# Pre-mRNA-splicing helicase BRR2, putative (PF3D7_0422500) in Plasmodium falciparum

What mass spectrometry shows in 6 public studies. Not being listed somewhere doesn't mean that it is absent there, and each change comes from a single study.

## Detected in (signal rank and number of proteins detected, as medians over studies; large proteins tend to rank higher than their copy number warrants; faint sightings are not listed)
cultured cells; rank 600 of 3800 (2 studies, 530 to 660)
gametocytes; rank 750 of 4300 (1 study)
cultured cells (Plasmodium falciparum with Homo sapiens); rank 710 of 2500 (1 study)
asexual blood stage (Plasmodium falciparum with Homo sapiens); rank 1500 of 5900 (1 study)
stage V gametocytes; rank 1100 of 2300 (1 study)

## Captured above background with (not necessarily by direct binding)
streptavidin pull-downs from schizont-stage Plasmodium falciparum NF54 parasites cultured in human erythrocytes | PfSAMS-GFP-BirA pull-down vs wild-type NF54 control pull-down | 3.2× (n=3)